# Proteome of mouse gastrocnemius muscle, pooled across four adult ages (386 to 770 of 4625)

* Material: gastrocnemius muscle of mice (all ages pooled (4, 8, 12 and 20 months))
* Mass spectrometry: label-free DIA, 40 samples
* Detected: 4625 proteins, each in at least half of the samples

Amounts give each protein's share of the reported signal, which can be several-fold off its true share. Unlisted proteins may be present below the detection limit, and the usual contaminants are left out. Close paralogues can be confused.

symbol	name	abundance (ppm)
Phka1	Phosphorylase b kinase regulatory subunit alpha, skeletal muscle isoform	170
Ppp3ca	Protein phosphatase 3 catalytic subunit alpha	170
P4hb	Protein disulfide-isomerase	170
Uap1l1	UDP-N-acetylhexosamine pyrophosphorylase-like protein 1	170
Cox6a2	Cytochrome c oxidase subunit 6A2, mitochondrial	170
Tcap	Telethonin	170
Ahsg	Alpha-2-HS-glycoprotein	170
Lypla1	Acyl-protein thioesterase 1	170
Dnal1	Dynein axonemal light chain 1	170
Arl6ip5	PRA1 family protein 3	170
Anxa5	Annexin A5	170
Ube2l3	Ubiquitin-conjugating enzyme E2 L3	170
Elob	Elongin-B	160
Hsd17b10	3-hydroxyacyl-CoA dehydrogenase type-2	160
Adh5	Alcohol dehydrogenase class-3	160
Rdx	Radixin	160
Hk2	Hexokinase-2	160
Qdpr	Dihydropteridine reductase	160
Anxa2	Annexin A2	160
Rps18	Small ribosomal subunit protein uS13	160
Crat	Carnitine O-acetyltransferase	160
Vapb	Vesicle-associated membrane protein-associated protein B	160
Myl4	Myosin light chain 4	160
Rpl30	Large ribosomal subunit protein eL30	160
Selenbp1	Methanethiol oxidase	160
Prr33	Proline-rich protein 33	160
Atpsckmt	ATP synthase subunit C lysine N-methyltransferase	160
Ndufa7	NADH dehydrogenase [ubiquinone] 1 alpha subcomplex subunit 7	160
Tufm	Elongation factor Tu, mitochondrial	160
Calr	Calreticulin	160
Tuba1c	Tubulin alpha-1C chain	160
Psma1	Proteasome subunit alpha type-1	150
Rnh1	Ribonuclease inhibitor	150
Pacsin3	Protein kinase C and casein kinase II substrate protein 3	150
Prkar2a	cAMP-dependent protein kinase type II-alpha regulatory subunit	150
Fmod	Fibromodulin	150
Cand2	Cullin-associated NEDD8-dissociated protein 2	150
Tubb3	Tubulin beta-3 chain	150
Ndufab1	Acyl carrier protein, mitochondrial	150
Rpsa	Small ribosomal subunit protein uS2	150
Phb2	Prohibitin-2	150
Psmb1	Proteasome subunit beta type-1	150
Myh6	Myosin-6	150
Mbp	Myelin basic protein	150
Rhoa	Transforming protein RhoA	150
Acads	Short-chain specific acyl-CoA dehydrogenase, mitochondrial	150
Sdhd	Succinate dehydrogenase [ubiquinone] cytochrome b small subunit, mitochondrial	150
Rac1	Ras-related C3 botulinum toxin substrate 1	150
Cd36	Platelet glycoprotein 4	140
Camk2b	Calcium/calmodulin-dependent protein kinase type II subunit beta	140
Rpl13	Large ribosomal subunit protein eL13	140
Ndufa3	NADH dehydrogenase [ubiquinone] 1 alpha subcomplex subunit 3	140
Atp1b1	Sodium/potassium-transporting ATPase subunit beta-1	140
Mtnd5	NADH-ubiquinone oxidoreductase chain 5	140
Dpt	Dermatopontin	140
Phb1	Prohibitin 1	140
Pdhx	Pyruvate dehydrogenase protein X component, mitochondrial	140
Cav1	Caveolin-1	140
Phpt1	14 kDa phosphohistidine phosphatase	140
Rps7	Small ribosomal subunit protein eS7	140
Rps3	Small ribosomal subunit protein uS3	140
Rplp2	Large ribosomal subunit protein P2	140
Capns1	Calpain small subunit 1	140
Rack1	Small ribosomal subunit protein RACK1	140
Ctsd	Cathepsin D	140
Psap	Prosaposin	140
Rpl32	Large ribosomal subunit protein eL32	140
Rps25	Small ribosomal subunit protein eS25	140
Grk2	Beta-adrenergic receptor kinase 1	140
Rpl18	Large ribosomal subunit protein eL18	140
Tmod1	Tropomodulin-1	130
Mrpl2	Large ribosomal subunit protein uL2m	130
Stip1	Stress-induced-phosphoprotein 1	130
Gmpr	GMP reductase 1	130
Casq2	Calsequestrin-2	130
Rps5	Small ribosomal subunit protein uS7	130
Ndufb2	NADH dehydrogenase [ubiquinone] 1 beta subcomplex subunit 2, mitochondrial	130
Rpl15	Large ribosomal subunit protein eL15	130
Tigar	Fructose-2,6-bisphosphatase TIGAR	130
Rps9	Small ribosomal subunit protein uS4	130
Gstm5	Glutathione S-transferase Mu 5	130
Pbxip1	Pre-B-cell leukemia transcription factor-interacting protein 1	130
Cdc42	Cell division control protein 42 homolog	130
Snta1	Alpha-1-syntrophin	130
Prx	Periaxin	120
Mpi	Mannose-6-phosphate isomerase	120
Fbn1	Fibrillin-1	120
Asrgl1	Isoaspartyl peptidase/L-asparaginase	120
Aspn	Asporin	120
Glud1	Glutamate dehydrogenase 1, mitochondrial	120
Vapa	Vesicle-associated membrane protein-associated protein A	120
Serpina1d	Alpha-1-antitrypsin 1-4	120
Mt-Cyb	Cytochrome b	120
Sdr39u1	Epimerase family protein SDR39U1	120
Wdr1	WD repeat-containing protein 1	120
Ppp1r13b	Apoptosis-stimulating of p53 protein 1	120
Rps21	Small ribosomal subunit protein eS21	120
Aldoc	Fructose-bisphosphate aldolase C	120
Skp1	S-phase kinase-associated protein 1	120
Gpx3	Glutathione peroxidase 3	120
Tnnt1	Troponin T, slow skeletal muscle	120
Rps3a	Small ribosomal subunit protein eS1	120
Myl6	Myosin light polypeptide 6	120
Prxl2b	Prostamide/prostaglandin F synthase	120
Grhpr	Glyoxylate reductase/hydroxypyruvate reductase	120
Ehd2	EH domain-containing protein 2	120
Capn1	Calpain-1 catalytic subunit	120
Prkacb	cAMP-dependent protein kinase catalytic subunit beta	120
Ran	GTP-binding nuclear protein Ran	120
Gsto1	Glutathione S-transferase omega-1	110
Dsg2	Desmoglein-2	110
Mapk12	Mitogen-activated protein kinase 12	110
Fundc2	FUN14 domain-containing protein 2	110
Rpl14	Large ribosomal subunit protein eL14	110
Aamdc	Mth938 domain-containing protein	110
Smtnl2	Smoothelin-like protein 2	110
Serpina1b	Alpha-1-antitrypsin 1-2	110
Plin4	Perilipin-4	110
Romo1	Reactive oxygen species modulator 1	110
Rpl22	Large ribosomal subunit protein eL22	110
Rpl6	Large ribosomal subunit protein eL6	110
Gnb1	Guanine nucleotide-binding protein G(I)/G(S)/G(T) subunit beta-1	110
Ephb6	Ephrin type-B receptor 6	110
Zkscan2	Zinc finger with KRAB and SCAN domains 2	110
Ahcy	Adenosylhomocysteinase	110
Rps14	Small ribosomal subunit protein uS11	110
Rps26	Small ribosomal subunit protein eS26	110
Dhdh	Trans-1,2-dihydrobenzene-1,2-diol dehydrogenase	110
Gpx4	Phospholipid hydroperoxide glutathione peroxidase GPX4	110
Rpl27a	Large ribosomal subunit protein uL15	110
Ppp2cb	Serine/threonine-protein phosphatase 2A catalytic subunit beta isoform	110
Me1	NADP-dependent malic enzyme	110
Klhl40	Kelch-like protein 40	110
Akr1b10	Aldo-keto reductase family 1, member B10 (aldose reductase)	110
Rpl35a	Large ribosomal subunit protein eL33	110
Apoa2	Apolipoprotein A-II	110
Rps4x	Small ribosomal subunit protein eS4	110
Dynll2	Dynein light chain 2, cytoplasmic	110
Rpl10a	Large ribosomal subunit protein uL1	110
Pcbp1	Poly(rC)-binding protein 1	110
Atp1a1	Sodium/potassium-transporting ATPase subunit alpha-1	110
Txnrd1	Thioredoxin reductase 1, cytoplasmic	110
Gnb2	Guanine nucleotide-binding protein G(I)/G(S)/G(T) subunit beta-2	100
Pdia3	Protein disulfide-isomerase A3	100
Anxa11	Annexin A11	100
Acad12	Acyl-Coenzyme A dehydrogenase family, member 12	100
Lman2	Vesicular integral-membrane protein VIP36	100
Rpl36	Large ribosomal subunit protein eL36	100
Lmcd1	LIM and cysteine-rich domains protein 1	100
Carnmt1	Carnosine N-methyltransferase	100
Ola1	Obg-like ATPase 1	100
Slc37a4	Solute carrier family 37 (glucose-6-phosphate transporter), member 4	100
Mtch2	Mitochondrial carrier homolog 2	100
Rpl12	Large ribosomal subunit protein uL11	100
Adipoq	Adiponectin	100
Pygl	Glycogen phosphorylase, liver form	100
Pcf11	Pre-mRNA cleavage complex 2 protein Pcf11	100
Fis1	Mitochondrial fission 1 protein	100
Mdp1	Magnesium-dependent phosphatase 1	100
S100a6	Protein S100-A6	100
Rpl19	Large ribosomal subunit protein eL19	100
Unc13d	Protein unc-13 homolog D	100
Rps15a	Small ribosomal subunit protein uS8	100
Ybx3	Y-box-binding protein 3	100
G3bp1	Ras GTPase-activating protein-binding protein 1	100
Pcmt1	Protein-L-isoaspartate(D-aspartate) O-methyltransferase	100
Hibadh	3-hydroxyisobutyrate dehydrogenase, mitochondrial	100
Psma6	Proteasome subunit alpha type-6	99
Hnrnpa3	Heterogeneous nuclear ribonucleoprotein A3	99
Pon3	Serum paraoxonase/lactonase 3	98
Rbm14	RNA-binding protein 14	98
Anp32a	Acidic leucine-rich nuclear phosphoprotein 32 family member A	98
Psma7	Proteasome subunit alpha type-7	98
Glrx	Glutaredoxin-1	97
Ube2d3	Ubiquitin-conjugating enzyme E2 D3	97
Fermt2	Fermitin family homolog 2	97
Oxsr1	Serine/threonine-protein kinase OSR1	96
Hacd1	Very-long-chain (3R)-3-hydroxyacyl-CoA dehydratase 1	96
Cdh13	Cadherin-13	96
Bgn	Biglycan	96
Rps6	Small ribosomal subunit protein eS6	95
Synpo2l	Synaptopodin 2-like protein	94
Aldh1a1	Aldehyde dehydrogenase 1A1	94
Rpl7	Large ribosomal subunit protein uL30	94
Atp1b2	Sodium/potassium-transporting ATPase subunit beta-2	94
Epb41l2	Band 4.1-like protein 2	94
Pc	Pyruvate carboxylase, mitochondrial	94
Gsta4	Glutathione S-transferase A4	94
Eef1b	Elongation factor 1-beta	94
Igkc	Immunoglobulin kappa constant	93
Ighg1	Ig gamma-1 chain C region secreted form	93
Tjp3	Tight junction protein ZO-3	93
Aprt	Adenine phosphoribosyltransferase	93
Unc45b	Protein unc-45 homolog B	93
Dmd	Dystrophin	93
Atic	Bifunctional purine biosynthesis protein ATIC	92
Isoc1	Isochorismatase domain-containing protein 1	92
Nnt	NAD(P) transhydrogenase, mitochondrial	92
Scrn3	Secernin-3	92
Ddt	D-dopachrome decarboxylase	92
Glrx3	Glutaredoxin-3	92
Fam162a	Protein FAM162A	92
Sgca	Alpha-sarcoglycan	91
Capn3	Calpain-3	91
Tubb5	Tubulin beta-5 chain	91
Cd163	Scavenger receptor cysteine-rich type 1 protein M130	91
Ces1c	Carboxylesterase 1C	91
Tmem182	Transmembrane protein 182	90
Slc25a20	Mitochondrial carnitine/acylcarnitine carrier protein	90
Pzp	Pregnancy zone protein	90
Apool	MICOS complex subunit Mic27	90
Rpl27	Large ribosomal subunit protein eL27	90
Aifm1	Apoptosis-inducing factor 1, mitochondrial	90
Kng1	Kininogen-1	90
Tagln	Transgelin	90
Recql5	ATP-dependent DNA helicase Q5	90
Rps28	Small ribosomal subunit protein eS28	90
Vcl	Vinculin	90
Lamb1	Laminin subunit beta-1	89
Pdk2	[Pyruvate dehydrogenase (acetyl-transferring)] kinase isozyme 2, mitochondrial	89
Anxa1	Annexin A1	89
Atp2a2	Sarcoplasmic/endoplasmic reticulum calcium ATPase 2	89
Cap2	Adenylyl cyclase-associated protein 2	89
Ctsb	Cathepsin B	88
Rpl4	Large ribosomal subunit protein uL4	88
Dnaja2	DnaJ homolog subfamily A member 2	88
Acot2	Acyl-coenzyme A thioesterase 2, mitochondrial	88
Apoa4	Apolipoprotein A-IV	87
Pccb	Propionyl-CoA carboxylase beta chain, mitochondrial	87
Naxe	NAD(P)H-hydrate epimerase	87
Myoz2	Myozenin-2	86
Rps16	Small ribosomal subunit protein uS9	86
Rpl10	Large ribosomal subunit protein uL16	86
Ube2m	NEDD8-conjugating enzyme Ubc12	86
Fech	Ferrochelatase, mitochondrial	86
Mpc1	Mitochondrial pyruvate carrier 1	85
Gdi1	Rab GDP dissociation inhibitor alpha	85
Ptges3	Prostaglandin E synthase 3	85
Obp1a	Odorant-binding protein 1a	85
Nampt	Nicotinamide phosphoribosyltransferase	85
Tuba8	Tubulin alpha-8 chain	85
Ide	Insulin-degrading enzyme	85
Auh	Methylglutaconyl-CoA hydratase, mitochondrial	85
Ckmt1	Creatine kinase U-type, mitochondrial	84
Hars1	Histidine--tRNA ligase, cytoplasmic	84
Ywhab	14-3-3 protein beta/alpha	84
Eprs1	Bifunctional glutamate/proline--tRNA ligase	84
Ywhaz	14-3-3 protein zeta/delta	84
Kpna3	Importin subunit alpha-4	84
Atp5po	ATP synthase peripheral stalk subunit OSCP, mitochondrial	84
Ddx39b	Spliceosome RNA helicase Ddx39b	83
Smpx	Small muscular protein	83
Ltn1	E3 ubiquitin-protein ligase listerin	83
Timm13	Mitochondrial import inner membrane translocase subunit Tim13	83
Paics	Bifunctional phosphoribosylaminoimidazole carboxylase/phosphoribosylaminoimidazole succinocarboxamide synthetase	83
Pgls	6-phosphogluconolactonase	83
Pde12	2',5'-phosphodiesterase 12	82
Surf4	Surfeit locus protein 4	82
Adh1	Alcohol dehydrogenase 1	82
Arf1	ADP-ribosylation factor 1	82
Npepps	Puromycin-sensitive aminopeptidase	82
Atox1	Copper transport protein ATOX1	82
Ftl1	Ferritin light chain 1	82
Rab11b	Ras-related protein Rab-11B	82
Hnrnpk	Heterogeneous nuclear ribonucleoprotein K	81
Dars1	Aspartate--tRNA ligase, cytoplasmic	81
mt-Co3	Cytochrome c oxidase subunit 3	81
Pdcd5	Programmed cell death protein 5	81
Akr7a2	Aflatoxin B1 aldehyde reductase member 2	81
Epdr1	Mammalian ependymin-related protein 1	81
Impa1	Inositol monophosphatase 1	80
Cp	Ceruloplasmin	80
Sec31b	Protein transport protein Sec31B	80
Eef1a1	Elongation factor 1-alpha 1	80
Rps12	Small ribosomal subunit protein eS12	80
Psma4	Proteasome subunit alpha type-4	80
Rpl34	Large ribosomal subunit protein eL34	79
Cct8	T-complex protein 1 subunit theta	79
Rpl21	Large ribosomal subunit protein eL21	79
Hagh	Hydroxyacylglutathione hydrolase, mitochondrial	79
Rps2	Small ribosomal subunit protein uS5	79
Vtn	Vitronectin	79
Cyb5r1	NADH-cytochrome b5 reductase 1	79
Rab2a	Ras-related protein Rab-2A	78
Nit2	Omega-amidase NIT2	78
Nqo1	NAD(P)H dehydrogenase [quinone] 1	78
Hspb8	Heat shock protein beta-8	78
Cops4	COP9 signalosome complex subunit 4	78
Lama2	Laminin subunit alpha-2	78
Rpl23	Large ribosomal subunit protein uL14	77
Lta4h	Leukotriene A-4 hydrolase	77
Gpx1	Glutathione peroxidase 1	77
Macroh2a1	Core histone macro-H2A.1	77
Prkaa2	5'-AMP-activated protein kinase catalytic subunit alpha-2	77
Cbr1	Carbonyl reductase [NADPH] 1	77
Atl2	Atlastin-2	76
Eml1	Echinoderm microtubule-associated protein-like 1	76
Dusp3	Dual specificity protein phosphatase 3	76
Rap1a	Ras-related protein Rap-1A	76
Col6a3	Collagen, type VI, alpha 3	76
Nsfl1c	NSFL1 cofactor p47	76
Aimp1	Aminoacyl tRNA synthase complex-interacting multifunctional protein 1	75
Hsp90b1	Endoplasmin	75
Ube2k	Ubiquitin-conjugating enzyme E2 K	75
Mpst	3-mercaptopyruvate sulfurtransferase	75
Dohh	Deoxyhypusine hydroxylase	75
Ddx3x	ATP-dependent RNA helicase DDX3X	74
Pitpna	Phosphatidylinositol transfer protein alpha isoform	74
Nedd8	Ubiquitin-like protein NEDD8	74
Nid1	Nidogen-1	74
Stim1	Stromal interaction molecule 1	73
Rpl5	Large ribosomal subunit protein uL18	73
Cltc	Clathrin heavy chain 1	73
Hsdl2	Hydroxysteroid dehydrogenase-like protein 2	73
Rpl11	Large ribosomal subunit protein uL5	73
Mup18/Mup6/Mup11	Major urinary protein 18	73
Rpl13a	Large ribosomal subunit protein uL13	73
Psma3	Proteasome subunit alpha type-3	73
Dbt	Lipoamide acyltransferase component of branched-chain alpha-keto acid dehydrogenase complex, mitochondrial	73
Mfap5	Microfibrillar-associated protein 5	73
Hspa4	Heat shock 70 kDa protein 4	73
Thbs4	Thrombospondin-4	73
Igkv1-110	Immunoglobulin kappa variable 1-99	73
Mgst1	Microsomal glutathione S-transferase 1	73
Hsd17b8	(3R)-3-hydroxyacyl-CoA dehydrogenase	72
Myl6b	Myosin light chain 6B	72
Lrrc59	Leucine-rich repeat-containing protein 59	72
Taldo1	Transaldolase	72
Coq10a	Coenzyme Q10A	72
Gna13	Guanine nucleotide-binding protein subunit alpha-13	71
Psma5	Proteasome subunit alpha type-5	71
Serpinc1	Antithrombin-III	71
Rnpep	Aminopeptidase B	71
Pcyox1	Prenylcysteine oxidase 1	71
Ppa1	Inorganic pyrophosphatase	70
Cavin4	Caveolae-associated protein 4	70
Mtm1	Myotubularin	70
Ppp1cb	Serine/threonine-protein phosphatase PP1-beta catalytic subunit	70
Rps19	Small ribosomal subunit protein eS19	70
Fabp2	Fatty acid-binding protein, intestinal	70
Lrrc20	Leucine-rich repeat-containing protein 20	70
Psmc1	26S proteasome regulatory subunit 4	70
Cct7	T-complex protein 1 subunit eta	69
Sypl1	Synaptophysin-like protein 1	69
Pgk2	Phosphoglycerate kinase 2	69
Bpgm	Bisphosphoglycerate mutase	69
Bag3	BAG family molecular chaperone regulator 3	69
Uchl3	Ubiquitin carboxyl-terminal hydrolase isozyme L3	69
Cavin2	Caveolae-associated protein 2	69
Hibch	3-hydroxyisobutyryl-CoA hydrolase, mitochondrial	69
Eif3b	Eukaryotic translation initiation factor 3 subunit B	68
Txnl1	Thioredoxin-like protein 1	68
Rpl18a	Large ribosomal subunit protein eL20	68
Rplp0	Large ribosomal subunit protein uL10	68
Psmc3	26S proteasome regulatory subunit 6A	68
Bdh1	D-beta-hydroxybutyrate dehydrogenase, mitochondrial	68
Sms	Spermine synthase	68
Cyb5b	Cytochrome b5 type B	68
Mtmr9	Myotubularin-related protein 9	68
Cops6	COP9 signalosome complex subunit 6	68
Speg	Striated muscle-specific serine/threonine-protein kinase	68
Asph	Aspartyl/asparaginyl beta-hydroxylase	67
Usp14	Ubiquitin carboxyl-terminal hydrolase 14	67
Ppp1r3a	Protein phosphatase 1 regulatory subunit 3A	67
Ephx1	Epoxide hydrolase 1	67
Mast1	Microtubule-associated serine/threonine-protein kinase 1	67
Rpl7a	Large ribosomal subunit protein eL8	67
Coq7	NADPH-dependent 3-demethoxyubiquinone 3-hydroxylase, mitochondrial	67
Sirt5	NAD-dependent protein deacylase sirtuin-5, mitochondrial	66
Psmd1	26S proteasome non-ATPase regulatory subunit 1	66
Synm	Synemin	66
Eif4e	Eukaryotic translation initiation factor 4E	66
Cnbp	CCHC-type zinc finger nucleic acid binding protein	66
Psmb6	Proteasome subunit beta type-6	66
Sec61b	Protein transport protein Sec61 subunit beta	66
Gars1	Glycine--tRNA ligase	65
Rab1b	Ras-related protein Rab-1B	65
Rsu1	Ras suppressor protein 1	65
Rps10	Small ribosomal subunit protein eS10	65
Rpn1	Dolichyl-diphosphooligosaccharide--protein glycosyltransferase subunit 1	65
Map4	Microtubule-associated protein 4	65
Nol3	Nucleolar protein 3	65
Cndp2	Cytosolic non-specific dipeptidase	65
Dync1h1	Cytoplasmic dynein 1 heavy chain 1	64
Rpl24	Large ribosomal subunit protein eL24	64